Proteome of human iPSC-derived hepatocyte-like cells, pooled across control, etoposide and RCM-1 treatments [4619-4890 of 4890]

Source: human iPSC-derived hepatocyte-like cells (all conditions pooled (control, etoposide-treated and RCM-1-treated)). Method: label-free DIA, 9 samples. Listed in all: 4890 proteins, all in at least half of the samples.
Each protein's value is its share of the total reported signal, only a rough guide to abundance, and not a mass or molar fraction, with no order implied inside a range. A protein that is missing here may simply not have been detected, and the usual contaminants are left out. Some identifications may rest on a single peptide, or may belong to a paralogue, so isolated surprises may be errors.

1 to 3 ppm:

| gene name | protein |
| --- | --- |
| ABRAXAS2 | BRISC complex subunit Abraxas 2 |
| ACSS1 | Acetyl-coenzyme A synthetase 2-like, mitochondrial |
| ADAMTS9 | A disintegrin and metalloproteinase with thrombospondin motifs 9 |
| ADGRG2 | Adhesion G-protein coupled receptor G2 |
| AKAP5 | A-kinase anchor protein 5 |
| ALG8 | Dolichyl pyrophosphate Glc1Man9GlcNAc2 alpha-1,3-glucosyltransferase |
| ALKBH8 | tRNA (carboxymethyluridine(34)-5-O)-methyltransferase ALKBH8 |
| AMOTL2 | Angiomotin-like protein 2 |
| ANGPTL2 | Angiopoietin-related protein 2 |
| ANKRD28 | Serine/threonine-protein phosphatase 6 regulatory ankyrin repeat subunit A |
| AP4B1 | AP-4 complex subunit beta-1 |
| AP5B1 | AP-5 complex subunit beta-1 |
| APBB1 | Amyloid beta precursor protein binding family B member 1 |
| ARL2BP | ADP-ribosylation factor-like protein 2-binding protein |
| ARMCX2 | Armadillo repeat-containing X-linked protein 2 |
| ATG4B | Cysteine protease ATG4B |
| BANP | Protein BANP |
| BSDC1 | BSD domain-containing protein 1 |
| C19orf53 | Leydig cell tumor 10 kDa protein homolog |
| C2CD2 | C2 domain-containing protein 2 |
| C3 | Complement C3 |
| CAB39L | Calcium-binding protein 39-like |
| CAMSAP3 | Calmodulin-regulated spectrin-associated protein 3 |
| CASQ1 | Calsequestrin-1 |
| CBLB | E3 ubiquitin-protein ligase CBL-B |
| CCT8L2 | T-complex protein 1 subunit theta-like 2 |
| CDC27 | Cell division cycle protein 27 homolog |
| CDK12 | Cyclin-dependent kinase 12 |
| CHD1 | Chromodomain-helicase-DNA-binding protein 1 |
| CHSY1 | Chondroitin sulfate synthase 1 |
| CLMN | Calmin |
| CMTR1 | Cap-specific mRNA (nucleoside-2'-O-)-methyltransferase 1 |
| CNTNAP1 | Contactin-associated protein 1 |
| COG7 | Conserved oligomeric Golgi complex subunit 7 |
| COL21A1 | Collagen alpha-1(XXI) chain |
| CPSF4 | Cleavage and polyadenylation specificity factor subunit 4 |
| CPT1A | Carnitine O-palmitoyltransferase 1, liver isoform |
| CST6 | Cystatin-M |
| CT45A8/CT45A9/CT45A2 | Cancer/testis antigen family 45 member A8 |
| CTDP1 | RNA polymerase II subunit A C-terminal domain phosphatase |
| CTTNBP2NL | CTTNBP2 N-terminal-like protein |
| CYB561D2 | Transmembrane reductase CYB561D2 |
| CYBRD1 | Plasma membrane ascorbate-dependent reductase CYBRD1 |
| DAPK1 | Death-associated protein kinase 1 |
| DCAF1 | DDB1- and CUL4-associated factor 1 |
| DCAF8 | DDB1- and CUL4-associated factor 8 |
| DHDDS | Dehydrodolichyl diphosphate synthase complex subunit DHDDS |
| DNAJB14 | DnaJ homolog subfamily B member 14 |
| DNTTIP2 | Deoxynucleotidyltransferase terminal-interacting protein 2 |
| DOCK11 | Dedicator of cytokinesis protein 11 |
| DTNBP1 | Dysbindin |
| EIF1AD | Probable RNA-binding protein EIF1AD |
| ELOA | Elongin-A |
| EPHA7 | Ephrin type-A receptor 7 |
| EPSTI1 | Epithelial-stromal interaction protein 1 |
| ERI1 | 3'-5' exoribonuclease 1 |
| ESRP2 | Epithelial splicing regulatory protein 2 |
| ESYT3 | Extended synaptotagmin-3 |
| EVI5L | EVI5-like protein |
| EXOSC8 | Exosome complex component RRP43 |
| FAM118A | Protein FAM118A |
| FBXL15 | F-box/LRR-repeat protein 15 |
| FBXO44 | F-box only protein 44 |
| FBXW2 | F-box/WD repeat-containing protein 2 |
| FHIP1A | FHF complex subunit HOOK-interacting protein 1A |
| FLRT2 | Leucine-rich repeat transmembrane protein FLRT2 |
| FLT3 | Receptor-type tyrosine-protein kinase FLT3 |
| FRK | Tyrosine-protein kinase FRK |
| FXYD3 | FXYD domain-containing ion transport regulator 3 |
| GADL1 | Acidic amino acid decarboxylase GADL1 |
| GALNT6 | Polypeptide N-acetylgalactosaminyltransferase 6 |
| GGA3 | ADP-ribosylation factor-binding protein GGA3 |
| GGT7 | Glutathione hydrolase 7 |
| GLIPR1L1 | GLIPR1-like protein 1 |
| GPD1L | Glycerol-3-phosphate dehydrogenase 1-like protein |
| GPR143 | G-protein coupled receptor 143 |
| GPR180 | Integral membrane protein GPR180 |
| GPX3 | Glutathione peroxidase 3 |
| GRK2 | Beta-adrenergic receptor kinase 1 |
| GSTCD | Glutathione S-transferase C-terminal domain-containing protein |
| GTF2H2/GTF2H2C | General transcription factor IIH subunit 2 |
| HEATR3 | HEAT repeat-containing protein 3 |
| HEATR6 | HEAT repeat-containing protein 6 |
| HMGCR | 3-hydroxy-3-methylglutaryl-coenzyme A reductase |
| HNRNPA1L2 | Heterogeneous nuclear ribonucleoprotein A1-like 2 |
| HOMER1 | Homer protein homolog 1 |
| HPCAL4 | Hippocalcin-like protein 4 |
| IDNK | Probable gluconokinase |
| IFI35 | Interferon-induced 35 kDa protein |
| INTS14 | Integrator complex subunit 14 |
| INTS2 | Integrator complex subunit 2 |
| ITIH5 | Inter-alpha-trypsin inhibitor heavy chain H5 |
| IZUMO3 | Izumo sperm-egg fusion protein 3 |
| KIR3DX1 | Putative killer cell immunoglobulin-like receptor-like protein KIR3DX1 |
| KLHL30-AS1 | Putative uncharacterized protein KLHL30-AS1 |
| LRRN4CL | LRRN4 C-terminal-like protein |
| LSG1 | Large subunit GTPase 1 homolog |
| LY6D | Lymphocyte antigen 6D |
| MALSU1 | Mitochondrial assembly of ribosomal large subunit protein 1 |
| MAPK7 | Mitogen-activated protein kinase 7 |
| MARVELD3 | MARVEL domain-containing protein 3 |
| MBLAC2 | Acyl-coenzyme A thioesterase MBLAC2 |
| MED14 | Mediator of RNA polymerase II transcription subunit 14 |
| METTL13 | eEF1A lysine and N-terminal methyltransferase |
| MGAT5 | Alpha-1,6-mannosylglycoprotein 6-beta-N-acetylglucosaminyltransferase A |
| MICAL3 | [F-actin]-monooxygenase MICAL3 |
| MIF4GD | MIF4G domain-containing protein |
| MLLT1 | Protein ENL |
| MMP16 | Matrix metalloproteinase-16 |
| MRGBP | MRG/MORF4L-binding protein |
| MRPL30 | Large ribosomal subunit protein uL30m |
| MRS2 | Magnesium transporter MRS2 homolog, mitochondrial |
| MTMR14 | Phosphatidylinositol-3,5-bisphosphate 3-phosphatase MTMR14 |
| MTRNR2L10 | Humanin-like 10 |
| MYL12A | Myosin regulatory light chain 12A |
| MYO19 | Unconventional myosin-XIX |
| NAA20 | N-alpha-acetyltransferase 20 |
| NCCRP1 | F-box only protein 50 |
| NFXL1 | NF-X1-type zinc finger protein NFXL1 |
| NMNAT1 | Nicotinamide/nicotinic acid mononucleotide adenylyltransferase 1 |
| NRBF2 | Nuclear receptor-binding factor 2 |
| NT5DC3 | 5'-nucleotidase domain-containing protein 3 |
| ORC4 | Origin recognition complex subunit 4 |
| OSBPL1A | Oxysterol-binding protein-related protein 1 |
| PATZ1 | POZ-, AT hook-, and zinc finger-containing protein 1 |
| PEX13 | Peroxisomal membrane protein PEX13 |
| PHLDB2 | Pleckstrin homology-like domain family B member 2 |
| PI4KB | Phosphatidylinositol 4-kinase beta |
| PKP4 | Plakophilin-4 |
| PLK2 | Serine/threonine-protein kinase PLK2 |
| PLPP2 | Phospholipid phosphatase 2 |
| PNO1 | RNA-binding protein PNO1 |
| PNPO | Pyridoxine-5'-phosphate oxidase |
| POLG2 | DNA polymerase subunit gamma-2 |
| POP1 | Ribonucleases P/MRP protein subunit POP1 |
| PPHLN1 | Periphilin-1 |
| PRKCA | Protein kinase C alpha type |
| PRUNE1 | Exopolyphosphatase PRUNE1 |
| PTPN2 | Tyrosine-protein phosphatase non-receptor type 2 |
| RALGAPA2 | Ral GTPase-activating protein subunit alpha-2 |
| RBM15 | RNA-binding protein 15 |
| RCC1L | RCC1-like G exchanging factor-like protein |
| RENBP | N-acylglucosamine 2-epimerase |
| RNASEL | 2-5A-dependent ribonuclease |
| ROR2 | Tyrosine-protein kinase transmembrane receptor ROR2 |
| RPP40 | Ribonuclease P protein subunit p40 |
| SCO2 | Protein SCO2 homolog, mitochondrial |
| SCYL3 | Protein-associating with the carboxyl-terminal domain of ezrin |
| SDC1 | Syndecan-1 |
| SEC61A2 | Protein transport protein Sec61 subunit alpha isoform 2 |
| SERF2 | Small EDRK-rich factor 2 |
| SHMT1 | Serine hydroxymethyltransferase, cytosolic |
| SLC41A3 | Solute carrier family 41 member 3 |
| SLCO1B3-SLCO1B7 | SLCO1B3-SLCO1B7 readthrough transcript protein |
| SMOC2 | SPARC-related modular calcium-binding protein 2 |
| SNX21 | Sorting nexin-21 |
| SPAG11A | Sperm-associated antigen 11A |
| SPATA20 | Spermatogenesis-associated protein 20 |
| SPATA45 | Spermatogenesis-associated protein 45 |
| SPATS2 | Spermatogenesis-associated serine-rich protein 2 |
| SRD5A3 | Polyprenal reductase |
| SRGAP2 | SLIT-ROBO Rho GTPase-activating protein 2 |
| STAT5B | Signal transducer and activator of transcription 5B |
| STX10 | Syntaxin-10 |
| SUZ12 | Polycomb protein SUZ12 |
| TAMM41 | Phosphatidate cytidylyltransferase, mitochondrial |
| TAPT1 | Transmembrane anterior posterior transformation protein 1 homolog |
| TBC1D5 | TBC1 domain family member 5 |
| TBP | TATA-box-binding protein |
| TDP2 | Tyrosyl-DNA phosphodiesterase 2 |
| TELO2 | Telomere length regulation protein TEL2 homolog |
| TFCP2L1 | Transcription factor CP2-like protein 1 |
| TFIP11 | Tuftelin-interacting protein 11 |
| TGFB1 | Transforming growth factor beta-1 proprotein |
| TGFBRAP1 | Transforming growth factor-beta receptor-associated protein 1 |
| TLCD1 | TLC domain-containing protein 1 |
| TMC4 | Voltage-gated chloride channel TMC4 |
| TMEM201 | Transmembrane protein 201 |
| TPRN | Taperin |
| TRAV9-2 | T cell receptor alpha variable 9-2 |
| TSKU | Tsukushi |
| TSPAN7 | Tetraspanin-7 |
| TTC17 | Tetratricopeptide repeat protein 17 |
| TUBGCP4 | Gamma-tubulin complex component 4 |
| UBQLN4 | Ubiquilin-4 |
| UGT2A1 | UDP-glucuronosyltransferase 2A1 |
| ULK3 | Serine/threonine-protein kinase ULK3 |
| UQCC4 | Ubiquinol-cytochrome c reductase complex assembly factor 4 |
| VANGL1 | Vang-like protein 1 |
| WASF1 | Actin-binding protein WASF1 |
| WDFY3 | WD repeat and FYVE domain-containing protein 3 |
| WDR91 | WD repeat-containing protein 91 |
| XAB2 | Pre-mRNA-splicing factor SYF1 |
| XPO6 | Exportin-6 |
| YTHDC2 | 3'-5' RNA helicase YTHDC2 |
| ZC3H11A | Zinc finger CCCH domain-containing protein 11A |
| ZMIZ1 | Zinc finger MIZ domain-containing protein 1 |
| ZMYND11 | Zinc finger MYND domain-containing protein 11 |
| ZNF362 | Zinc finger protein 362 |
| ZNF549 | Zinc finger protein 549 |
| ZNF625 | Zinc finger protein 625 |
| ZNF69 | Zinc finger protein 69 |
| ZNF91 | Zinc finger protein 91 |

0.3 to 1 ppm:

| gene name | name |
| --- | --- |
| AADAC | Arylacetamide deacetylase |
| ABCA7 | Phospholipid-transporting ATPase ABCA7 |
| ATP9A | Probable phospholipid-transporting ATPase IIA |
| BRI3BP | BRI3-binding protein |
| C12orf57 | Protein C10 |
| C1QB | Complement C1q subcomponent subunit B |
| CAV2 | Caveolin-2 |
| CCDC169 | Coiled-coil domain-containing protein 169 |
| CHCHD4 | Mitochondrial intermembrane space import and assembly protein 40 |
| CHCHD6 | MICOS complex subunit MIC25 |
| CWC15 | Spliceosome-associated protein CWC15 homolog |
| CXCR4 | C-X-C chemokine receptor type 4 |
| DAPL1 | Death-associated protein-like 1 |
| DIDO1 | Death-inducer obliterator 1 |
| DOP1A | Protein DOP1A |
| ENTPD1 | Ectonucleoside triphosphate diphosphohydrolase 1 |
| FCHSD1 | F-BAR and double SH3 domains protein 1 |
| FCRL5 | Fc receptor-like protein 5 |
| GCAT | 2-amino-3-ketobutyrate coenzyme A ligase, mitochondrial |
| GOLGA8A | Golgin subfamily A member 8A |
| HACD4 | Very-long-chain (3R)-3-hydroxyacyl-CoA dehydratase 4 |
| ITPRID2 | Protein ITPRID2 |
| JMJD7 | Bifunctional peptidase and (3S)-lysyl hydroxylase JMJD7 |
| KIF3B | Kinesin-like protein KIF3B |
| MACO1 | Macoilin |
| MCAT | Malonyl-CoA-acyl carrier protein transacylase, mitochondrial |
| METTL15 | 12S rRNA N(4)-cytidine methyltransferase METTL15 |
| METTL3 | N(6)-adenosine-methyltransferase catalytic subunit METTL3 |
| MIGA1 | Mitoguardin 1 |
| MRPL27 | Large ribosomal subunit protein bL27m |
| MRPS30 | Large ribosomal subunit protein mL65 |
| MYO5C | Unconventional myosin-Vc |
| OPRD1 | Delta-type opioid receptor |
| OR2W1 | Olfactory receptor 2W1 |
| PAF1 | RNA polymerase II-associated factor 1 homolog |
| PCNP | PEST proteolytic signal-containing nuclear protein |
| PCNX3 | Pecanex-like protein 3 |
| PLAAT3 | Phospholipase A and acyltransferase 3 |
| PPP1R12C | Protein phosphatase 1 regulatory subunit 12C |
| PRM3 | Protamine-3 |
| RALBP1 | RalA-binding protein 1 |
| RELB | Transcription factor RelB |
| RNASEH2B | Ribonuclease H2 subunit B |
| RNF214 | RING finger protein 214 |
| RRN3 | RNA polymerase I-specific transcription initiation factor RRN3 |
| RTF1 | RNA polymerase-associated protein RTF1 homolog |
| SAP130 | Histone deacetylase complex subunit SAP130 |
| SBF1 | Myotubularin-related protein 5 |
| SCAF11 | Protein SCAF11 |
| SEMA3A | Semaphorin-3A |
| SIPA1L1 | Signal-induced proliferation-associated 1-like protein 1 |
| SLC36A4 | Neutral amino acid uniporter 4 |
| SMG8 | Nonsense-mediated mRNA decay factor SMG8 |
| SOCS2 | Suppressor of cytokine signaling 2 |
| SOX8 | Transcription factor SOX-8 |
| STAB1 | Stabilin-1 |
| SYNE3 | Nesprin-3 |
| TAB1 | TGF-beta-activated kinase 1 and MAP3K7-binding protein 1 |
| THAP7 | THAP domain-containing protein 7 |
| TIMM9 | Mitochondrial import inner membrane translocase subunit Tim9 |
| UBTD1 | Ubiquitin domain-containing protein 1 |
| VMA12 | Vacuolar ATPase assembly protein VMA12 |
| ZNF350 | Zinc finger protein 350 |

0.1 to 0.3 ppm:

| gene | name |
| --- | --- |
| CIAO2B | Cytosolic iron-sulfur assembly component 2B |
| HSD3B7 | 3 beta-hydroxysteroid dehydrogenase type 7 |
| LINC01547 | Uncharacterized protein encoded by LINC01547 |
| RBM34 | RNA-binding protein 34 |
| ZNF226 | Zinc finger protein 226 |

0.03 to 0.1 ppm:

| gene | description |
| --- | --- |
| CDK7 | Cyclin-dependent kinase 7 |